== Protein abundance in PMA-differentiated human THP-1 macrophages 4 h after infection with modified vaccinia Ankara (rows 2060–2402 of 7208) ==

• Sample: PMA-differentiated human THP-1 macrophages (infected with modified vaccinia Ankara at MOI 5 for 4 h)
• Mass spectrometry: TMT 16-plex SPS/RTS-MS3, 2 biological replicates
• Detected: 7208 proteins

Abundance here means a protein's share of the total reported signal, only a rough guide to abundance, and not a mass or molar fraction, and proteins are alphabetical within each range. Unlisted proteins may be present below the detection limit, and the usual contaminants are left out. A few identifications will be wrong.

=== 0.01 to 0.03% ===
• ABHD10 – Palmitoyl-protein thioesterase ABHD10, mitochondrial
• ABR – Active breakpoint cluster region-related protein
• ACAA2 – 3-ketoacyl-CoA thiolase, mitochondrial
• ACADS – Short-chain specific acyl-CoA dehydrogenase, mitochondrial
• ACBD3 – Golgi resident protein GCP60
• ADPGK – ADP-dependent glucokinase
• AFF4 – AF4/FMR2 family member 4
• AHCYL2 – Adenosylhomocysteinase 3
• AIF1 – Allograft inflammatory factor 1
• AK6 – Adenylate kinase isoenzyme 6
• AKR7A2 – Aflatoxin B1 aldehyde reductase member 2
• AKT2 – RAC-beta serine/threonine-protein kinase
• ALDH16A1 – Aldehyde dehydrogenase family 16 member A1
• ALDH1A2 – Retinal dehydrogenase 2
• ANKRD27 – Ankyrin repeat domain-containing protein 27
• AP3B2 – AP-3 complex subunit beta-2
• AP4E1 – AP-4 complex subunit epsilon-1
• APIP – Methylthioribulose-1-phosphate dehydratase
• ARFGAP3 – ADP-ribosylation factor GTPase-activating protein 3
• ARHGAP30 – Rho GTPase-activating protein 30
• ARL1 – ADP-ribosylation factor-like protein 1
• ASCC1 – Activating signal cointegrator 1 complex subunit 1
• ATAD3A – ATPase family AAA domain-containing protein 3A
• ATG16L1 – Autophagy-related protein 16-1
• ATP11A – Phospholipid-transporting ATPase IH
• ATP2A3 – Sarcoplasmic/endoplasmic reticulum calcium ATPase 3
• ATP5F1D – ATP synthase F(1) complex subunit delta, mitochondrial
• AUP1 – Lipid droplet-regulating VLDL assembly factor AUP1
• B3GLCT – Beta-1,3-glucosyltransferase
• BCAS2 – Pre-mRNA-splicing factor SPF27
• BCCIP – BRCA2 and CDKN1A-interacting protein
• BCL2L13 – Bcl-2-like protein 13
• BID – BH3-interacting domain death agonist
• BIN2 – Bridging integrator 2
• BMS1 – Ribosome biogenesis protein BMS1 homolog
• BRD4 – Bromodomain-containing protein 4
• C9orf78 – Splicing factor C9orf78
• CAMSAP1 – Calmodulin-regulated spectrin-associated protein 1
• CARM1 – Histone-arginine methyltransferase CARM1
• CC2D1B – Coiled-coil and C2 domain-containing protein 1B
• CCDC90B – Coiled-coil domain-containing protein 90B, mitochondrial
• CDC123 – Translation initiation factor eIF2 assembly protein
• CDC40 – Pre-mRNA-processing factor 17
• CDK11B – Cyclin-dependent kinase 11B
• CENPB – Major centromere autoantigen B
• CHMP1A – Charged multivesicular body protein 1a
• CIRBP – Cold-inducible RNA-binding protein
• CKB – Creatine kinase B-type
• CLIP2 – CAP-Gly domain-containing linker protein 2
• CLTA – Clathrin light chain A
• CNOT9 – CCR4-NOT transcription complex subunit 9
• COIL – Coilin
• COMMD10 – COMM domain-containing protein 10
• CPNE3 – Copine-3
• CPPED1 – Serine/threonine-protein phosphatase CPPED1
• CRNKL1 – Crooked neck-like protein 1
• CTPS2 – CTP synthase 2
• CTSC – Dipeptidyl peptidase 1
• CWF19L1 – CWF19-like protein 1
• CYP20A1 – Cytochrome P450 20A1
• CYTH4 – Cytohesin-4
• DCP1A – mRNA-decapping enzyme 1A
• DDX3Y – ATP-dependent RNA helicase DDX3Y
• DENND4B – DENN domain-containing protein 4B
• DGLUCY – D-glutamate cyclase, mitochondrial
• DHRS1 – Dehydrogenase/reductase SDR family member 1
• DHX8 – ATP-dependent RNA helicase DHX8
• DNAJB11 – DnaJ homolog subfamily B member 11
• DNM3 – Dynamin-3
• DOK2 – Docking protein 2
• DUS3L – tRNA-dihydrouridine(47) synthase [NAD(P)(+)]-like
• DYNLL2 – Dynein light chain 2, cytoplasmic
• ECHDC1 – Ethylmalonyl-CoA decarboxylase
• EDEM1 – ER degradation-enhancing alpha-mannosidase-like protein 1
• EDEM2 – ER degradation-enhancing alpha-mannosidase-like protein 2
• EED – Polycomb protein EED
• EEFSEC – Selenocysteine-specific elongation factor
• ELAVL1 – ELAV-like protein 1
• EMC3 – ER membrane protein complex subunit 3
• EMG1 – Ribosomal RNA small subunit methyltransferase NEP1
• EPHX2 – Bifunctional epoxide hydrolase 2
• EXOC8 – Exocyst complex component 8
• FAM114A2 – Protein FAM114A2
• FBP1 – Fructose-1,6-bisphosphatase 1
• FEN1 – Flap endonuclease 1
• FIP1L1 – Pre-mRNA 3'-end-processing factor FIP1
• FKBP3 – Peptidyl-prolyl cis-trans isomerase FKBP3
• FLNA – Filamin-A
• FNBP4 – Formin-binding protein 4
• FOCAD – Focadhesin
• FRMD4A – FERM domain-containing protein 4A
• GADD45GIP1 – Large ribosomal subunit protein mL64
• GDF15 – Growth/differentiation factor 15
• GET3 – ATPase GET3
• GFM2 – Ribosome-releasing factor 2, mitochondrial
• GGCT – Gamma-glutamylcyclotransferase
• GGPS1 – Geranylgeranyl pyrophosphate synthase
• GLA – Alpha-galactosidase A
• GNS – N-acetylglucosamine-6-sulfatase
• GOLGA5 – Golgin subfamily A member 5
• GPD1L – Glycerol-3-phosphate dehydrogenase 1-like protein
• GPS1 – COP9 signalosome complex subunit 1
• GSR – Glutathione reductase, mitochondrial
• GTF2F1 – General transcription factor IIF subunit 1
• H2AZ2 – Histone H2A.V
• HAT1 – Histone acetyltransferase type B catalytic subunit
• HAUS3 – HAUS augmin-like complex subunit 3
• HAUS4 – HAUS augmin-like complex subunit 4
• HAUS6 – HAUS augmin-like complex subunit 6
• HDHD5 – Haloacid dehalogenase-like hydrolase domain-containing 5
• HEBP1 – Heme-binding protein 1
• HEBP2 – Heme-binding protein 2
• HEXA – Beta-hexosaminidase subunit alpha
• HIBADH – 3-hydroxyisobutyrate dehydrogenase, mitochondrial
• HIBCH – 3-hydroxyisobutyryl-CoA hydrolase, mitochondrial
• HINT1 – Adenosine 5'-monophosphoramidase HINT1
• HIP1 – Huntingtin-interacting protein 1
• HLA-A – HLA class I histocompatibility antigen, A alpha chain
• HMGB3 – High mobility group protein B3
• HPCAL1 – Hippocalcin-like protein 1
• HSD17B11 – Estradiol 17-beta-dehydrogenase 11
• IGBP1 – Immunoglobulin-binding protein 1
• INA – Alpha-internexin
• IRAG2 – Inositol 1,4,5-triphosphate receptor associated 2
• IWS1 – Protein IWS1 homolog
• KIF13B – Kinesin-like protein KIF13B
• KIF1C – Kinesin-like protein KIF1C
• KPNA4 – Importin subunit alpha-3
• KPNA6 – Importin subunit alpha-7
• LAMP2 – Lysosome-associated membrane glycoprotein 2
• LAS1L – Ribosomal biogenesis protein LAS1L
• LGALS9 – Galectin-9
• LNPEP – Leucyl-cystinyl aminopeptidase
• LPCAT1 – Lysophosphatidylcholine acyltransferase 1
• LRCH3 – DISP complex protein LRCH3
• LSP1 – Lymphocyte-specific protein 1
• LUZP1 – Leucine zipper protein 1
• LYPLA1 – Acyl-protein thioesterase 1
• M6PR – Cation-dependent mannose-6-phosphate receptor
• MACO1 – Macoilin
• MAP2K3 – Dual specificity mitogen-activated protein kinase kinase 3
• MAP3K5 – Mitogen-activated protein kinase kinase kinase 5
• MAP3K7 – Mitogen-activated protein kinase kinase kinase 7
• MAP4K4 – Mitogen-activated protein kinase kinase kinase kinase 4
• MAT2B – Methionine adenosyltransferase 2 subunit beta
• MCMBP – Mini-chromosome maintenance complex-binding protein
• MED1 – Mediator of RNA polymerase II transcription subunit 1
• MICAL2 – [F-actin]-monooxygenase MICAL2
• MIPEP – Mitochondrial intermediate peptidase
• MKI67 – Proliferation marker protein Ki-67
• MKLN1 – Muskelin
• MMP9 – Matrix metalloproteinase-9
• MOB1B – MOB kinase activator 1B
• MPP1 – 55 kDa erythrocyte membrane protein
• MRI1 – Methylthioribose-1-phosphate isomerase
• MRPL16 – Large ribosomal subunit protein uL16m
• MRPL20 – Large ribosomal subunit protein bL20m
• MRPS17 – Small ribosomal subunit protein uS17m
• MRPS9 – Small ribosomal subunit protein uS9m
• MSH3 – DNA mismatch repair protein Msh3
• MSH6 – DNA mismatch repair protein Msh6
• MTHFR – Methylenetetrahydrofolate reductase (NADPH)
• MVA006L – Protein C10 from Vaccinia virus
• MVA049 – Putative 85.9k protein from Vaccinia virus
• MVA088 – DNA-directed RNA polymerase subunit from Vaccinia virus
• MVA107 – mRNA-decapping protein D10 from Vaccinia virus
• MVA153 – 30 kDa secreted glycoprotein from Vaccinia virus
• MVA174 – Ankyrin-like from Vaccinia virus
• MVA185 – Putative 39.6k protein from Vaccinia virus
• MVA189 – Putative 21.7k protein from Vaccinia virus
• MYCBP – c-Myc-binding protein
• MYG1 – MYG1 exonuclease
• MYL6B – Myosin light chain 6B
• NACA – Nascent polypeptide-associated complex subunit alpha, muscle-specific form
• NCF2 – Neutrophil cytosol factor 2
• NCK1 – SH2/SH3 adapter protein NCK1
• NCOR1 – Nuclear receptor corepressor 1
• NDUFA9 – NADH dehydrogenase [ubiquinone] 1 alpha subcomplex subunit 9, mitochondrial
• NDUFS1 – NADH-ubiquinone oxidoreductase 75 kDa subunit, mitochondrial
• NDUFS2 – NADH dehydrogenase [ubiquinone] iron-sulfur protein 2, mitochondrial
• NDUFV3 – NADH dehydrogenase [ubiquinone] flavoprotein 3, mitochondrial
• NEK6 – Serine/threonine-protein kinase Nek6
• NELFE – Negative elongation factor E
• NMT1 – Glycylpeptide N-tetradecanoyltransferase 1
• NOP16 – Nucleolar protein 16
• NUDT3 – Diphosphoinositol polyphosphate phosphohydrolase 1
• OAS2 – 2'-5'-oligoadenylate synthase 2
• OCRL – Inositol polyphosphate 5-phosphatase OCRL
• ODR4 – Protein odr-4 homolog
• OGA – Protein O-GlcNAcase
• OPG116 – Uracil-DNA glycosylase from Vaccinia virus
• OPLAH – 5-oxoprolinase
• ORC5 – Origin recognition complex subunit 5
• OTUD4 – OTU domain-containing protein 4
• P3H1 – Prolyl 3-hydroxylase 1
• PAK1 – Serine/threonine-protein kinase PAK 1
• PAK1IP1 – p21-activated protein kinase-interacting protein 1
• PARN – Poly(A)-specific ribonuclease PARN
• PATL1 – Protein PAT1 homolog 1
• PAXBP1 – PAX3- and PAX7-binding protein 1
• PAXX – Protein PAXX
• PBRM1 – Protein polybromo-1
• PCBP3 – Poly(rC)-binding protein 3
• PDLIM1 – PDZ and LIM domain protein 1
• PDLIM4 – PDZ and LIM domain protein 4
• PDXK – Pyridoxal kinase
• PDZD8 – PDZ domain-containing protein 8
• PICALM – Phosphatidylinositol-binding clathrin assembly protein
• PIK3CG – Phosphatidylinositol 4,5-bisphosphate 3-kinase catalytic subunit gamma isoform
• PIK3R2 – Phosphatidylinositol 3-kinase regulatory subunit beta
• PIP4K2B – Phosphatidylinositol 5-phosphate 4-kinase type-2 beta
• PLIN2 – Perilipin-2
• PLPBP – Pyridoxal phosphate homeostasis protein
• PML – Protein PML
• POFUT1 – GDP-fucose protein O-fucosyltransferase 1
• POGLUT3 – Protein O-glucosyltransferase 3
• POLB – DNA polymerase beta
• POTEF – POTE ankyrin domain family member F
• PPIL4 – Peptidyl-prolyl cis-trans isomerase-like 4
• PPP1R18 – Phostensin
• PPP1R7 – Protein phosphatase 1 regulatory subunit 7
• PPP1R9B – Neurabin-2
• PPP4R3A – Serine/threonine-protein phosphatase 4 regulatory subunit 3A
• PPP6R1 – Serine/threonine-protein phosphatase 6 regulatory subunit 1
• PSMA2 – Proteasome subunit alpha type-2
• PSMB6 – Proteasome subunit beta type-6
• PSMB8 – Proteasome subunit beta type-8
• PSME3 – Proteasome activator complex subunit 3
• PSME4 – Proteasome activator complex subunit 4
• PSTPIP1 – Proline-serine-threonine phosphatase-interacting protein 1
• PTGES3 – Prostaglandin E synthase 3
• PTGR1 – Prostaglandin reductase 1
• RAB10 – Ras-related protein Rab-10
• RAB1A – Ras-related protein Rab-1A
• RAB21 – Ras-related protein Rab-21
• RALB – Ras-related protein Ral-B
• RANBP9 – Ran-binding protein 9
• RASGRP2 – RAS guanyl-releasing protein 2
• RAVER1 – Ribonucleoprotein PTB-binding 1
• RBM15 – RNA-binding protein 15
• RBM8A – RNA-binding protein 8A
• RCC1 – Regulator of chromosome condensation
• RGS10 – Regulator of G-protein signaling 10
• RHOB – Rho-related GTP-binding protein RhoB
• RIC8A – Chaperone Ric-8A
• RINT1 – RAD50-interacting protein 1
• RIOK2 – Serine/threonine-protein kinase RIO2
• RNASEL – 2-5A-dependent ribonuclease
• RNF40 – E3 ubiquitin-protein ligase BRE1B
• RNGTT – mRNA-capping enzyme
• RP2 – Protein XRP2
• RPL12 – Large ribosomal subunit protein uL11
• RPL22 – Large ribosomal subunit protein eL22
• RPL27A – Large ribosomal subunit protein uL15
• RPL36A – Large ribosomal subunit protein eL42
• RPRD2 – Regulation of nuclear pre-mRNA domain-containing protein 2
• RPS6KA2 – Ribosomal protein S6 kinase alpha-2
• RPTOR – Regulatory-associated protein of mTOR
• RSF1 – Remodeling and spacing factor 1
• RTN1 – Reticulon-1
• S100A10 – Protein S100-A10
• S100A4 – Protein S100-A4
• SAFB – Scaffold attachment factor B1
• SAP18 – Histone deacetylase complex subunit SAP18
• SCAF4 – SR-related and CTD-associated factor 4
• SCYL1 – N-terminal kinase-like protein
• SDAD1 – Protein SDA1 homolog
• SEPTIN3 – Neuronal-specific septin-3
• SEPTIN8 – Septin-8
• SERPINB10 – Serpin B10
• SERPINB6 – Serpin B6
• SFXN1 – Sideroflexin-1
• SGPL1 – Sphingosine-1-phosphate lyase 1
• SGTA – Small glutamine-rich tetratricopeptide repeat-containing protein alpha
• SH3BGRL – Adapter SH3BGRL
• SH3PXD2B – SH3 and PX domain-containing protein 2B
• SH3RF1 – E3 ubiquitin-protein ligase SH3RF1
• SIRT6 – NAD-dependent protein deacylase sirtuin-6
• SLC27A4 – Long-chain fatty acid transport protein 4
• SLC35B2 – Adenosine 3'-phospho 5'-phosphosulfate transporter 1
• SMARCAL1 – SWI/SNF-related matrix-associated actin-dependent regulator of chromatin subfamily A-like protein 1
• SMARCC1 – SWI/SNF complex subunit SMARCC1
• SNAP23 – Synaptosomal-associated protein 23
• SNRPB – Small nuclear ribonucleoprotein-associated proteins B and B'
• SNW1 – SNW domain-containing protein 1
• SNX13 – Sorting nexin-13
• SNX2 – Sorting nexin-2
• SPECC1L – Cytospin-A
• SPEN – Msx2-interacting protein
• SPG11 – Spatacsin
• SPTLC2 – Serine palmitoyltransferase 2
• SRSF6 – Serine/arginine-rich splicing factor 6
• ST14 – Suppressor of tumorigenicity 14 protein
• STAT5A – Signal transducer and activator of transcription 5A
• STAT6 – Signal transducer and activator of transcription 6
• STK38L – Serine/threonine-protein kinase 38-like
• TACC1 – Transforming acidic coiled-coil-containing protein 1
• TARS2 – Threonine--tRNA ligase, mitochondrial
• TBC1D1 – TBC1 domain family member 1
• TBC1D23 – TBC1 domain family member 23
• TBC1D8B – TBC1 domain family member 8B
• TBK1 – Serine/threonine-protein kinase TBK1
• TBRG4 – FAST kinase domain-containing protein 4
• TCEA1 – Transcription elongation factor A protein 1
• TCP11L1 – T-complex protein 11-like protein 1
• TERF2IP – Telomeric repeat-binding factor 2-interacting protein 1
• TFAM – Transcription factor A, mitochondrial
• TFCP2 – Alpha-globin transcription factor CP2
• THOC3 – THO complex subunit 3
• TMED5 – Transmembrane emp24 domain-containing protein 5
• TNFAIP8 – Tumor necrosis factor alpha-induced protein 8
• TNRC6B – Trinucleotide repeat-containing gene 6B protein
• TRIM24 – Transcription intermediary factor 1-alpha
• TRIM25 – E3 ubiquitin/ISG15 ligase TRIM25
• TRIP13 – Pachytene checkpoint protein 2 homolog
• TRIP4 – Activating signal cointegrator 1
• TRMT1 – tRNA (guanine(26)-N(2))-dimethyltransferase
• TXN2 – Thioredoxin, mitochondrial
• UBA7 – Ubiquitin-like modifier-activating enzyme 7
• UBE2K – Ubiquitin-conjugating enzyme E2 K
• UBE3C – Ubiquitin-protein ligase E3C
• UQCRFS1 – Cytochrome b-c1 complex subunit Rieske, mitochondrial
• USP34 – Ubiquitin carboxyl-terminal hydrolase 34
• USP39 – Ubiquitin carboxyl-terminal hydrolase 39
• UTP4 – U3 small nucleolar RNA-associated protein 4 homolog
• VAV2 – Guanine nucleotide exchange factor VAV2
• VPS13A – Intermembrane lipid transfer protein VPS13A
• VPS13B – Intermembrane lipid transfer protein VPS13B
• VPS16 – Vacuolar protein sorting-associated protein 16 homolog
• VPS41 – Vacuolar protein sorting-associated protein 41 homolog
• VPS53 – Vacuolar protein sorting-associated protein 53 homolog
• WDR45B – WD repeat domain phosphoinositide-interacting protein 3
• WDR47 – WD repeat-containing protein 47
• WDR5 – WD repeat-containing protein 5
• WDR77 – Methylosome protein WDR77
• WDR81 – WD repeat-containing protein 81
• WDR82 – WD repeat-containing protein 82
• YARS2 – Tyrosine--tRNA ligase, mitochondrial
• ZC3H7B – Zinc finger CCCH domain-containing protein 7B
• ZCCHC8 – Zinc finger CCHC domain-containing protein 8
• ZNF644 – Zinc finger protein 644
• ZNFX1 – NFX1-type zinc finger-containing protein 1
• ZWILCH – Protein zwilch homolog